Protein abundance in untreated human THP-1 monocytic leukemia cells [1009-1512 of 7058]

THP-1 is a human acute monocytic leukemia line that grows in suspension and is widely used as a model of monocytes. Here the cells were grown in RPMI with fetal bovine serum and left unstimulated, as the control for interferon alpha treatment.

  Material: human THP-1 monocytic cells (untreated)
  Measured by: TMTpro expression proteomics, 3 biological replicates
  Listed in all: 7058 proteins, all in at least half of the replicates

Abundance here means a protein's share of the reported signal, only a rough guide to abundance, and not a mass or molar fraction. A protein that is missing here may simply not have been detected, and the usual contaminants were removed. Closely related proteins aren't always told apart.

Gene name	Name	Share (%)
SRSF7	Serine/arginine-rich splicing factor 7	0.017
CNDP2	Cytosolic non-specific dipeptidase	0.017
POP1	Ribonucleases P/MRP protein subunit POP1	0.017
KDM3B	Lysine-specific demethylase 3B	0.017
SGTA	Small glutamine-rich tetratricopeptide repeat-containing protein alpha	0.017
PSMD3	26S proteasome non-ATPase regulatory subunit 3	0.017
PSMB7	Proteasome subunit beta type-7	0.017
SMARCC1	SWI/SNF complex subunit SMARCC1	0.017
PMVK	Phosphomevalonate kinase	0.017
PDLIM5	PDZ and LIM domain protein 5	0.017
METAP2	Methionine aminopeptidase 2	0.017
DDX27	Probable ATP-dependent RNA helicase DDX27	0.017
TXNL1	Thioredoxin-like protein 1	0.017
DCTN1	Dynactin subunit 1	0.017
MEF2D	Myocyte-specific enhancer factor 2D	0.017
PIN1	Peptidyl-prolyl cis-trans isomerase NIMA-interacting 1	0.017
TSFM	Elongation factor Ts, mitochondrial	0.017
SLC25A1	Tricarboxylate transport protein, mitochondrial	0.017
RTRAF	RNA transcription, translation and transport factor protein	0.017
IRF8	Interferon regulatory factor 8	0.016
MYO18A	Unconventional myosin-XVIIIa	0.016
NAT10	RNA cytidine acetyltransferase	0.016
TBCA	Tubulin-specific chaperone A	0.016
MSH2	DNA mismatch repair protein Msh2	0.016
KDM4A	Lysine-specific demethylase 4A	0.016
STK10	Serine/threonine-protein kinase 10	0.016
NOP2	28S rRNA (cytosine(4447)-C(5))-methyltransferase	0.016
DDX24	ATP-dependent RNA helicase DDX24	0.016
PSMD14	26S proteasome non-ATPase regulatory subunit 14	0.016
LETM1	Mitochondrial proton/calcium exchanger protein	0.016
MRPL1	Large ribosomal subunit protein uL1m	0.016
IGF2BP2	Insulin-like growth factor 2 mRNA-binding protein 2	0.016
MSH6	DNA mismatch repair protein Msh6	0.016
RPL7L1	Ribosomal protein uL30-like	0.016
FBL	rRNA 2'-O-methyltransferase fibrillarin	0.016
CLPP	ATP-dependent Clp protease proteolytic subunit, mitochondrial	0.016
PTER	N-acetyltaurine hydrolase	0.016
KPNA4	Importin subunit alpha-3	0.016
PSMB8	Proteasome subunit beta type-8	0.016
LSM6	U6 snRNA-associated Sm-like protein LSm6	0.016
RNPS1	RNA-binding protein with serine-rich domain 1	0.016
PGP	Glycerol-3-phosphate phosphatase	0.016
NUP133	Nuclear pore complex protein Nup133	0.016
SH3BGRL3	SH3 domain-binding glutamic acid-rich-like protein 3	0.016
ECHDC1	Ethylmalonyl-CoA decarboxylase	0.016
AHCYL1	S-adenosylhomocysteine hydrolase-like protein 1	0.016
TWF2	Twinfilin-2	0.016
GTF2F2	General transcription factor IIF subunit 2	0.016
PML	Protein PML	0.016
UBR7	Putative E3 ubiquitin-protein ligase UBR7	0.016
GCDH	Glutaryl-CoA dehydrogenase, mitochondrial	0.016
LIMA1	LIM domain and actin-binding protein 1	0.016
NIFK	MKI67 FHA domain-interacting nucleolar phosphoprotein	0.016
TXLNA	Alpha-taxilin	0.016
MT1E	Metallothionein-1E	0.016
SNRPB2	U2 small nuclear ribonucleoprotein B''	0.016
NIPSNAP2	Protein NipSnap homolog 2	0.016
ILKAP	Integrin-linked kinase-associated serine/threonine phosphatase 2C	0.016
ATXN2	Ataxin-2	0.015
H2BC20P	Putative histone H2B type 2-C	0.015
S100A8	Protein S100-A8	0.015
GIGYF2	GRB10-interacting GYF protein 2	0.015
PSMD10	26S proteasome non-ATPase regulatory subunit 10	0.015
APBB1IP	Amyloid beta A4 precursor protein-binding family B member 1-interacting protein	0.015
BAZ1A	Bromodomain adjacent to zinc finger domain protein 1A	0.015
SSBP1	Single-stranded DNA-binding protein, mitochondrial	0.015
EIF1B	Eukaryotic translation initiation factor 1b	0.015
CPSF7	Cleavage and polyadenylation specificity factor subunit 7	0.015
PPP3CA	Protein phosphatase 3 catalytic subunit alpha	0.015
CAST	Calpastatin	0.015
IPO7	Importin-7	0.015
LBR	Delta(14)-sterol reductase LBR	0.015
TIPRL	TIP41-like protein	0.015
ELOB	Elongin-B	0.015
CSTF2T	Cleavage stimulation factor subunit 2 tau variant	0.015
ITGAL	Integrin alpha-L	0.015
GNL3	Guanine nucleotide-binding protein-like 3	0.015
U2SURP	U2 snRNP-associated SURP motif-containing protein	0.015
INPP5D	Phosphatidylinositol 3,4,5-trisphosphate 5-phosphatase 1	0.015
SWAP70	Switch-associated protein 70	0.015
MCEMP1	Mast cell-expressed membrane protein 1	0.015
ACTL6A	Actin-like protein 6A	0.015
ANXA11	Annexin A11	0.015
SRP54	Signal recognition particle subunit SRP54	0.015
FKBP8	Peptidyl-prolyl cis-trans isomerase FKBP8	0.015
PITRM1	Presequence protease, mitochondrial	0.015
VPS29	Vacuolar protein sorting-associated protein 29	0.015
RBM28	RNA-binding protein 28	0.015
NDUFA5	NADH dehydrogenase [ubiquinone] 1 alpha subcomplex subunit 5	0.015
DRG1	Developmentally-regulated GTP-binding protein 1	0.015
CTCF	Transcriptional repressor CTCF	0.015
RAB11FIP1	Rab11 family-interacting protein 1	0.015
ACOT7	Cytosolic acyl coenzyme A thioester hydrolase	0.015
PFDN5	Prefoldin subunit 5	0.015
BOD1L1	Biorientation of chromosomes in cell division protein 1-like 1	0.015
HEBP2	Heme-binding protein 2	0.015
PPCS	Phosphopantothenate--cysteine ligase	0.015
NEK9	Serine/threonine-protein kinase Nek9	0.015
KIF2C	Kinesin-like protein KIF2C	0.015
PTPN6	Tyrosine-protein phosphatase non-receptor type 6	0.015
PRPF4	U4/U6 small nuclear ribonucleoprotein Prp4	0.015
TACC3	Transforming acidic coiled-coil-containing protein 3	0.015
RRP12	RRP12-like protein	0.015
RBM26	RNA-binding protein 26	0.015
NLN	Neurolysin, mitochondrial	0.015
ACADVL	Very long-chain specific acyl-CoA dehydrogenase, mitochondrial	0.015
CUL2	Cullin-2	0.015
SEC13	Protein SEC13 homolog	0.015
VAPB	Vesicle-associated membrane protein-associated protein B/C	0.015
ACSL3	Fatty acid CoA ligase Acsl3	0.015
OXCT1	Succinyl-CoA:3-ketoacid coenzyme A transferase 1, mitochondrial	0.015
HNRNPH3	Heterogeneous nuclear ribonucleoprotein H3	0.015
OCIAD1	OCIA domain-containing protein 1	0.015
GATAD2A	Transcriptional repressor p66-alpha	0.015
PSMB2	Proteasome subunit beta type-2	0.015
TRIP12	E3 ubiquitin-protein ligase TRIP12	0.014
SAP18	Histone deacetylase complex subunit SAP18	0.014
SLIRP	SRA stem-loop-interacting RNA-binding protein, mitochondrial	0.014
ESYT2	Extended synaptotagmin-2	0.014
NOP58	Nucleolar protein 58	0.014
GTF2F1	General transcription factor IIF subunit 1	0.014
POLD3	DNA polymerase delta subunit 3	0.014
SNRPB	Small nuclear ribonucleoprotein-associated proteins B and B'	0.014
NOP16	Nucleolar protein 16	0.014
AHCTF1	Protein ELYS	0.014
ACP1	Low molecular weight phosphotyrosine protein phosphatase	0.014
UMPS	Uridine 5'-monophosphate synthase	0.014
PDCD11	Protein RRP5 homolog	0.014
SCAF4	SR-related and CTD-associated factor 4	0.014
GATD3	Glutamine amidotransferase-like class 1 domain-containing protein 3, mitochondrial	0.014
ADSL	Adenylosuccinate lyase	0.014
BSG	Basigin	0.014
TMED9	Transmembrane emp24 domain-containing protein 9	0.014
EIF2AK2	Interferon-induced, double-stranded RNA-activated protein kinase	0.014
ATAD2	ATPase family AAA domain-containing protein 2	0.014
UBAP2	Ubiquitin-associated protein 2	0.014
ELAVL1	ELAV-like protein 1	0.014
POLD1	DNA polymerase delta catalytic subunit	0.014
DDT	D-dopachrome decarboxylase	0.014
DCTD	Deoxycytidylate deaminase	0.014
PSMB10	Proteasome subunit beta type-10	0.014
IRF2BP2	Interferon regulatory factor 2-binding protein 2	0.014
RPS29	Small ribosomal subunit protein uS14	0.014
EFHD2	EF-hand domain-containing protein D2	0.014
FXR1	RNA-binding protein FXR1	0.014
TIMM44	Mitochondrial import inner membrane translocase subunit TIM44	0.014
PDHA1	Pyruvate dehydrogenase E1 component subunit alpha, somatic form, mitochondrial	0.014
RPF2	Ribosome production factor 2 homolog	0.014
RTF2	Replication termination factor 2	0.014
FTSJ3	pre-rRNA 2'-O-ribose RNA methyltransferase FTSJ3	0.014
RAB8A	Ras-related protein Rab-8A	0.014
NUP153	Nuclear pore complex protein Nup153	0.014
CTSZ	Cathepsin Z	0.014
BAG6	Large proline-rich protein BAG6	0.014
TUBA1C	Tubulin alpha-1C chain	0.014
GPS1	COP9 signalosome complex subunit 1	0.014
DCXR	L-xylulose reductase	0.014
STUB1	E3 ubiquitin-protein ligase CHIP	0.014
GLOD4	Glyoxalase domain-containing protein 4	0.014
LAMTOR3	Ragulator complex protein LAMTOR3	0.014
PABPN1	Polyadenylate-binding protein 2	0.014
IST1	IST1 homolog	0.014
DIDO1	Death-inducer obliterator 1	0.014
OGDH	2-oxoglutarate dehydrogenase complex component E1	0.014
CMPK1	UMP-CMP kinase	0.014
RTF1	RNA polymerase-associated protein RTF1 homolog	0.014
PDS5B	Sister chromatid cohesion protein PDS5 homolog B	0.013
HAGH	Hydroxyacylglutathione hydrolase, mitochondrial	0.013
QPRT	Nicotinate-nucleotide pyrophosphorylase [carboxylating]	0.013
ACSL1	Long-chain-fatty-acid--CoA ligase 1	0.013
GBE1	1,4-alpha-glucan-branching enzyme	0.013
CPSF3	Cleavage and polyadenylation specificity factor subunit 3	0.013
ARHGEF1	Rho guanine nucleotide exchange factor 1	0.013
PRKAR1A	cAMP-dependent protein kinase type I-alpha regulatory subunit	0.013
NUP210	Nuclear pore membrane glycoprotein 210	0.013
RBM4	RNA-binding protein 4	0.013
SEPHS1	Selenide, water dikinase 1	0.013
GTPBP4	GTP-binding protein 4	0.013
VTA1	Vacuolar protein sorting-associated protein VTA1 homolog	0.013
OPA1	Dynamin-like GTPase OPA1, mitochondrial	0.013
GNB1	Guanine nucleotide-binding protein G(I)/G(S)/G(T) subunit beta-1	0.013
EIF3J	Eukaryotic translation initiation factor 3 subunit J	0.013
CIRBP	Cold-inducible RNA-binding protein	0.013
NUCB2	Nucleobindin-2	0.013
HPRT1	Hypoxanthine-guanine phosphoribosyltransferase	0.013
PKN1	Serine/threonine-protein kinase N1	0.013
LARP7	La-related protein 7	0.013
ANXA7	Annexin A7	0.013
TACC1	Transforming acidic coiled-coil-containing protein 1	0.013
UFC1	Ubiquitin-fold modifier-conjugating enzyme 1	0.013
TATDN1	Deoxyribonuclease TATDN1	0.013
USP15	Ubiquitin carboxyl-terminal hydrolase 15	0.013
UQCRFS1	Cytochrome b-c1 complex subunit Rieske, mitochondrial	0.013
RPS28	Small ribosomal subunit protein eS28	0.013
LYN	Tyrosine-protein kinase Lyn	0.013
RFC1	Replication factor C subunit 1	0.013
NDUFA4	Cytochrome c oxidase subunit NDUFA4	0.013
SP1	Transcription factor Sp1	0.013
TOMM34	Mitochondrial import receptor subunit TOM34	0.013
SLK	STE20-like serine/threonine-protein kinase	0.013
TNPO3	Transportin-3	0.013
ATP6V1E1	V-type proton ATPase subunit E 1	0.013
MTHFD1L	Monofunctional C1-tetrahydrofolate synthase, mitochondrial	0.013
VPS35	Vacuolar protein sorting-associated protein 35	0.013
C19orf53	Leydig cell tumor 10 kDa protein homolog	0.013
THOC2	THO complex subunit 2	0.013
CHERP	Calcium homeostasis endoplasmic reticulum protein	0.013
CSTF1	Cleavage stimulation factor subunit 1	0.013
RB1	Retinoblastoma-associated protein	0.013
RAVER1	Ribonucleoprotein PTB-binding 1	0.013
NPC2	NPC intracellular cholesterol transporter 2	0.013
PRPF6	Pre-mRNA-processing factor 6	0.013
TAOK3	Serine/threonine-protein kinase TAO3	0.013
TTC1	Tetratricopeptide repeat protein 1	0.013
VAT1	Synaptic vesicle membrane protein VAT-1 homolog	0.013
THUMPD1	THUMP domain-containing protein 1	0.013
MAPKAPK3	MAP kinase-activated protein kinase 3	0.013
CTBP1	C-terminal-binding protein 1	0.013
GORASP2	Golgi reassembly-stacking protein 2	0.013
SATB1	DNA-binding protein SATB1	0.013
ZRANB2	Zinc finger Ran-binding domain-containing protein 2	0.013
BCAT1	Branched-chain-amino-acid aminotransferase, cytosolic	0.013
WDR82	WD repeat-containing protein 82	0.013
CAB39	Calcium-binding protein 39	0.012
CLPX	ATP-dependent clpX-like chaperone, mitochondrial	0.012
CUL4A	Cullin-4A	0.012
PDHX	Pyruvate dehydrogenase protein X component, mitochondrial	0.012
KIF15	Kinesin-like protein KIF15	0.012
YME1L1	ATP-dependent zinc metalloprotease YME1L1	0.012
SPAG9	C-Jun-amino-terminal kinase-interacting protein 4	0.012
RMDN1	Regulator of microtubule dynamics protein 1	0.012
EIF6	Eukaryotic translation initiation factor 6	0.012
DPP7	Dipeptidyl peptidase 2	0.012
RUFY1	RUN and FYVE domain-containing protein 1	0.012
ACACA	Acetyl-CoA carboxylase 1	0.012
MNDA	Myeloid cell nuclear differentiation antigen	0.012
MRPL27	Large ribosomal subunit protein bL27m	0.012
SRP19	Signal recognition particle 19 kDa protein	0.012
ACOT1	Acyl-coenzyme A thioesterase 1	0.012
POTEKP	Putative beta-actin-like protein 3	0.012
SNX5	Sorting nexin-5	0.012
HMGN1	Non-histone chromosomal protein HMG-14	0.012
GIT2	ARF GTPase-activating protein GIT2	0.012
KPNA3	Importin subunit alpha-4	0.012
PRRC1	Protein PRRC1	0.012
POLR2B	DNA-directed RNA polymerase II subunit RPB2	0.012
RECQL	ATP-dependent DNA helicase Q1	0.012
KIF11	Kinesin-like protein KIF11	0.012
NDUFS2	NADH dehydrogenase [ubiquinone] iron-sulfur protein 2, mitochondrial	0.012
PRKCB	Protein kinase C beta type	0.012
PALM2AKAP2	PALM2-AKAP2 fusion protein	0.012
ATP6V1G1	V-type proton ATPase subunit G 1	0.012
STXBP3	Syntaxin-binding protein 3	0.012
NCAPD2	Condensin complex subunit 1	0.012
HBS1L	HBS1-like protein	0.012
ATAD3A	ATPase family AAA domain-containing protein 3A	0.012
QKI	KH domain-containing RNA-binding protein QKI	0.012
WDR12	Ribosome biogenesis protein WDR12	0.012
PDCD10	Programmed cell death protein 10	0.012
ROCK1	Rho-associated protein kinase 1	0.012
EXOSC10	Exosome complex component 10	0.012
ZC3H11A	Zinc finger CCCH domain-containing protein 11A	0.012
SUGP2	SURP and G-patch domain-containing protein 2	0.012
MAGED2	Melanoma-associated antigen D2	0.012
PPP6R1	Serine/threonine-protein phosphatase 6 regulatory subunit 1	0.012
ATP6V1C1	V-type proton ATPase subunit C 1	0.012
H2AC25	Histone H2A type 3	0.012
ADNP	Activity-dependent neuroprotector homeobox protein	0.012
DNPH1	5-hydroxymethyl-dUMP N-hydrolase	0.012
PPP1R12A	Protein phosphatase 1 regulatory subunit 12A	0.012
EIF1AX	Eukaryotic translation initiation factor 1A, X-chromosomal	0.012
PCLAF	PCNA-associated factor	0.012
COPS2	COP9 signalosome complex subunit 2	0.012
RCOR1	REST corepressor 1	0.012
MIA3	Transport and Golgi organization protein 1 homolog	0.012
UCHL5	Ubiquitin carboxyl-terminal hydrolase isozyme L5	0.012
DNAJC9	DnaJ homolog subfamily C member 9	0.012
SMARCA4	SWI/SNF-related matrix-associated actin-dependent regulator of chromatin subfamily A member 4	0.012
MRPL58	Large ribosomal subunit protein mL62	0.012
CRKL	Crk-like protein	0.012
SRPK1	SRSF protein kinase 1	0.012
RAD23A	UV excision repair protein RAD23 homolog A	0.012
SKP1	S-phase kinase-associated protein 1	0.012
NOSIP	Nitric oxide synthase-interacting protein	0.012
NIPSNAP1	Protein NipSnap homolog 1	0.012
WDR43	WD repeat-containing protein 43	0.012
LARP4B	La-related protein 4B	0.012
CASP1	Caspase-1	0.012
LSM2	U6 snRNA-associated Sm-like protein LSm2	0.011
FAM136A	Protein FAM136A	0.011
MPHOSPH10	U3 small nucleolar ribonucleoprotein protein MPP10	0.011
CFDP1	Craniofacial development protein 1	0.011
PTPN12	Tyrosine-protein phosphatase non-receptor type 12	0.011
TOR1AIP1	Torsin-1A-interacting protein 1	0.011
SMARCC2	SWI/SNF complex subunit SMARCC2	0.011
RPRD1B	Regulation of nuclear pre-mRNA domain-containing protein 1B	0.011
NUP155	Nuclear pore complex protein Nup155	0.011
COPZ1	Coatomer subunit zeta-1	0.011
IDH3B	Isocitrate dehydrogenase [NAD] subunit beta, mitochondrial	0.011
PGLS	6-phosphogluconolactonase	0.011
RPL36A	Large ribosomal subunit protein eL42	0.011
ARHGAP4	Rho GTPase-activating protein 4	0.011
CARD9	Caspase recruitment domain-containing protein 9	0.011
DYNC1LI2	Cytoplasmic dynein 1 light intermediate chain 2	0.011
SYK	Tyrosine-protein kinase SYK	0.011
DOCK8	Dedicator of cytokinesis protein 8	0.011
NSA2	Ribosome biogenesis protein NSA2 homolog	0.011
ABCF1	ATP-binding cassette sub-family F member 1	0.011
ACOX1	Peroxisomal acyl-coenzyme A oxidase 1	0.011
CLINT1	Clathrin interactor 1	0.011
HSD17B12	Very-long-chain 3-oxoacyl-CoA reductase	0.011
NEDD8	Ubiquitin-like protein NEDD8	0.011
ATP5F1E	ATP synthase F(1) complex subunit epsilon, mitochondrial	0.011
AAMDC	Mth938 domain-containing protein	0.011
PTPN11	Tyrosine-protein phosphatase non-receptor type 11	0.011
DNAJC1	DnaJ homolog subfamily C member 1	0.011
GFUS	GDP-L-fucose synthase	0.011
ITPK1	Inositol-tetrakisphosphate 1-kinase	0.011
ARHGAP17	Rho GTPase-activating protein 17	0.011
LUC7L3	Luc7-like protein 3	0.011
DNTTIP2	Deoxynucleotidyltransferase terminal-interacting protein 2	0.011
DYNC1I2	Cytoplasmic dynein 1 intermediate chain 2	0.011
CWC27	Spliceosome-associated protein CWC27 homolog	0.011
NRAS	GTPase NRas	0.011
RAP1GDS1	Rap1 GTPase-GDP dissociation stimulator 1	0.011
BAG2	BAG family molecular chaperone regulator 2	0.011
BAX	Apoptosis regulator BAX	0.011
KIFC1	Kinesin-like protein KIFC1	0.011
EHBP1	EH domain-binding protein 1	0.011
GOLGB1	Golgin subfamily B member 1	0.011
PPIG	Peptidyl-prolyl cis-trans isomerase G	0.011
ARHGEF6	Rho guanine nucleotide exchange factor 6	0.011
GLG1	Golgi apparatus protein 1	0.011
APOBR	Apolipoprotein B receptor	0.011
PRPS2	Ribose-phosphate pyrophosphokinase 2	0.011
TFG	Protein TFG	0.011
GOT1	Aspartate aminotransferase, cytoplasmic	0.011
SERPINB1	Leukocyte elastase inhibitor	0.011
ZC3H4	Zinc finger CCCH domain-containing protein 4	0.011
PPP2R2A	Serine/threonine-protein phosphatase 2A 55 kDa regulatory subunit B alpha isoform	0.011
CDK6	Cyclin-dependent kinase 6	0.011
ATXN10	Ataxin-10	0.011
AIF1	Allograft inflammatory factor 1	0.011
SSR3	Translocon-associated protein subunit gamma	0.011
SERPINB10	Serpin B10	0.011
MRPL47	Large ribosomal subunit protein uL29m	0.011
DDX6	Probable ATP-dependent RNA helicase DDX6	0.011
REEP5	Receptor expression-enhancing protein 5	0.011
RNF20	E3 ubiquitin-protein ligase BRE1A	0.011
NDUFV2	NADH dehydrogenase [ubiquinone] flavoprotein 2, mitochondrial	0.011
APPL1	DCC-interacting protein 13-alpha	0.011
IDE	Insulin-degrading enzyme	0.011
MACF1	Microtubule-actin cross-linking factor 1, isoforms 1/2/3/4/5	0.011
BROX	BRO1 domain-containing protein BROX	0.011
HTATSF1	17S U2 SnRNP complex component HTATSF1	0.011
GSDMD	Gasdermin-D	0.011
TM9SF2	Transmembrane 9 superfamily member 2	0.011
RBM27	RNA-binding protein 27	0.011
TIMM13	Mitochondrial import inner membrane translocase subunit Tim13	0.01
TBCE	Tubulin-specific chaperone E	0.01
FAM98B	Protein FAM98B	0.01
TBCB	Tubulin-folding cofactor B	0.01
RRM2	Ribonucleoside-diphosphate reductase subunit M2	0.01
PGAM5	Serine/threonine-protein phosphatase PGAM5, mitochondrial	0.01
SEPTIN6	Septin-6	0.01
BZW2	eIF5-mimic protein 1	0.01
IK	Protein Red	0.01
IWS1	Protein IWS1 homolog	0.01
SMN1	Survival motor neuron protein	0.01
DUSP3	Dual specificity protein phosphatase 3	0.01
PAXX	Protein PAXX	0.01
NRDC	Nardilysin	0.01
SUPT5H	Transcription elongation factor SPT5	0.01
CHAMP1	Chromosome alignment-maintaining phosphoprotein 1	0.01
MRPL11	Large ribosomal subunit protein uL11m	0.01
DYNLT1	Dynein light chain Tctex-type 1	0.01
POLR2A	DNA-directed RNA polymerase II subunit RPB1	0.01
RCC1	Regulator of chromosome condensation	0.01
DYNLL1	Dynein light chain 1, cytoplasmic	0.01
MAP2K2	Dual specificity mitogen-activated protein kinase kinase 2	0.01
MX1	Interferon-induced GTP-binding protein Mx1	0.01
SCAMP3	Secretory carrier-associated membrane protein 3	0.01
KIF4A	Chromosome-associated kinesin KIF4A	0.01
CHMP2A	Charged multivesicular body protein 2a	0.01
B2M	Beta-2-microglobulin	0.01
SKIC8	Superkiller complex protein 8	0.01
EXOSC5	Exosome complex component RRP46	0.01
COA7	Cytochrome c oxidase assembly factor 7	0.01
TBL3	Transducin beta-like protein 3	0.01
TSN	Translin	0.01
GFPT1	Glutamine--fructose-6-phosphate aminotransferase [isomerizing] 1	0.01
UBE2E1	Ubiquitin-conjugating enzyme E2 E1	0.01
GOPC	Golgi-associated PDZ and coiled-coil motif-containing protein	0.01
CD2AP	CD2-associated protein	0.01
COASY	Bifunctional coenzyme A synthase	0.01
KDM1A	Lysine-specific histone demethylase 1A	0.01
POLR2E	DNA-directed RNA polymerases I, II, and III subunit RPABC1	0.01
PYCARD	Apoptosis-associated speck-like protein containing a CARD	0.01
PSMG1	Proteasome assembly chaperone 1	0.01
HMGN5	High mobility group nucleosome-binding domain-containing protein 5	0.01
PCYT1A	Choline-phosphate cytidylyltransferase A	0.01
CPT2	Carnitine O-palmitoyltransferase 2, mitochondrial	0.01
PSMB3	Proteasome subunit beta type-3	0.01
RFC2	Replication factor C subunit 2	0.01
UBE2Q1	Ubiquitin-conjugating enzyme E2 Q1	0.01
ME2	NAD-dependent malic enzyme, mitochondrial	0.01
PPP1R7	Protein phosphatase 1 regulatory subunit 7	0.01
LANCL1	Glutathione S-transferase LANCL1	0.01
MAGOH	Protein mago nashi homolog	0.01
DDX54	ATP-dependent RNA helicase DDX54	0.01
EXOSC8	Exosome complex component RRP43	0.01
POLA1	DNA polymerase alpha catalytic subunit	0.01
GMFB	Glia maturation factor beta	0.01
ASNS	Asparagine synthetase [glutamine-hydrolyzing]	0.01
RRP15	RRP15-like protein	0.01
NKRF	NF-kappa-B-repressing factor	0.0099
CTNNA1	Catenin alpha-1	0.0099
ROCK2	Rho-associated protein kinase 2	0.0099
CHTOP	Chromatin target of PRMT1 protein	0.0099
MAPK1	Mitogen-activated protein kinase 1	0.0099
ITPA	Inosine triphosphate pyrophosphatase	0.0099
AUP1	Lipid droplet-regulating VLDL assembly factor AUP1	0.0099
CDK5RAP3	CDK5 regulatory subunit-associated protein 3	0.0099
NUP205	Nuclear pore complex protein Nup205	0.0099
RANBP3	Ran-binding protein 3	0.0099
DLAT	Dihydrolipoyllysine-residue acetyltransferase component of pyruvate dehydrogenase complex, mitochondrial	0.0099
SMNDC1	Survival of motor neuron-related-splicing factor 30	0.0099
HK1	Hexokinase-1	0.0098
SMU1	WD40 repeat-containing protein SMU1	0.0098
ERAP1	Endoplasmic reticulum aminopeptidase 1	0.0098
RNPEP	Aminopeptidase B	0.0098
PMPCA	Mitochondrial-processing peptidase subunit alpha	0.0098
RAB2A	Ras-related protein Rab-2A	0.0098
POLD2	DNA polymerase delta subunit 2	0.0097
CIAO1	Probable cytosolic iron-sulfur protein assembly protein CIAO1	0.0097
LRPAP1	Alpha-2-macroglobulin receptor-associated protein	0.0097
GLYR1	Cytokine-like nuclear factor N-PAC	0.0097
UNC45A	Protein unc-45 homolog A	0.0097
VPS13C	Intermembrane lipid transfer protein VPS13C	0.0097
MBD3	Methyl-CpG-binding domain protein 3	0.0097
CEP170	Centrosomal protein of 170 kDa	0.0097
SCFD1	Sec1 family domain-containing protein 1	0.0097
SCRIB	Protein scribble homolog	0.0097
CARS1	Cysteine--tRNA ligase, cytoplasmic	0.0097
CUL3	Cullin-3	0.0096
HDAC1	Histone deacetylase 1	0.0096
NDUFA10	NADH dehydrogenase [ubiquinone] 1 alpha subcomplex subunit 10, mitochondrial	0.0096
ZNF207	BUB3-interacting and GLEBS motif-containing protein ZNF207	0.0096
SAFB2	Scaffold attachment factor B2	0.0096
LAMP1	Lysosome-associated membrane glycoprotein 1	0.0096
PIK3R1	Phosphatidylinositol 3-kinase regulatory subunit alpha	0.0096
SNRNP40	U5 small nuclear ribonucleoprotein 40 kDa protein	0.0096
SRSF2	Serine/arginine-rich splicing factor 2	0.0096
CNOT1	CCR4-NOT transcription complex subunit 1	0.0096
STOML2	Stomatin-like protein 2, mitochondrial	0.0095
MRPL9	Large ribosomal subunit protein bL9m	0.0095
UFD1	Ubiquitin recognition factor in ER-associated degradation protein 1	0.0095
SNRPC	U1 small nuclear ribonucleoprotein C	0.0095
MARS1	Methionine--tRNA ligase, cytoplasmic	0.0095
RPS6KA1	Ribosomal protein S6 kinase alpha-1	0.0095
AP2M1	AP-2 complex subunit mu	0.0095
STAU1	Double-stranded RNA-binding protein Staufen homolog 1	0.0095
PRPF31	U4/U6 small nuclear ribonucleoprotein Prp31	0.0095
NHERF1	Na(+)/H(+) exchange regulatory cofactor NHE-RF1	0.0095
MRPL3	Large ribosomal subunit protein uL3m	0.0095
AKR7A2	Aflatoxin B1 aldehyde reductase member 2	0.0095
C9orf78	Splicing factor C9orf78	0.0095
PREB	Guanine nucleotide-exchange factor SEC12	0.0095
RAB18	Ras-related protein Rab-18	0.0095
SEC62	Translocation protein SEC62	0.0095
AP3M1	AP-3 complex subunit mu-1	0.0094
PHIP	PH-interacting protein	0.0094
TSNAX	Translin-associated protein X	0.0094
PAFAH1B1	Platelet-activating factor acetylhydrolase IB subunit beta	0.0094
UBL4A	Ubiquitin-like protein 4A	0.0094
WASHC2C	WASH complex subunit 2C	0.0094
MORF4L1	Mortality factor 4-like protein 1	0.0094
HSPA14	Heat shock 70 kDa protein 14	0.0093
ALDOC	Fructose-bisphosphate aldolase C	0.0093
GAA	Lysosomal alpha-glucosidase	0.0093
GALK1	Galactokinase	0.0093
RAB21	Ras-related protein Rab-21	0.0093
CLUH	Clustered mitochondria protein homolog	0.0093
JPT2	Jupiter microtubule associated homolog 2	0.0093
ADRM1	Proteasomal ubiquitin receptor ADRM1	0.0093
YTHDF3	YTH domain-containing family protein 3	0.0093
SUMO1	Small ubiquitin-related modifier 1	0.0093
IFIT3	Interferon-induced protein with tetratricopeptide repeats 3	0.0093
CAPN2	Calpain-2 catalytic subunit	0.0093
WDR70	WD repeat-containing protein 70	0.0093
PLS3	Plastin-3	0.0092
ATP5ME	ATP synthase F(0) complex subunit e, mitochondrial	0.0092
VPS26A	Vacuolar protein sorting-associated protein 26A	0.0092
THOC3	THO complex subunit 3	0.0092
PTPRF	Receptor-type tyrosine-protein phosphatase F	0.0092
CYC1	Cytochrome c1, heme protein, mitochondrial	0.0092
RCN1	Reticulocalbin-1	0.0092
MAP1S	Microtubule-associated protein 1S	0.0092
FN3KRP	Ketosamine-3-kinase	0.0092
TRIR	Telomerase RNA component interacting RNase	0.0092
LIG1	DNA ligase 1	0.0092
CDKN2AIP	CDKN2A-interacting protein	0.0092
CENPV	Centromere protein V	0.0091
ACY1	Aminoacylase-1	0.0091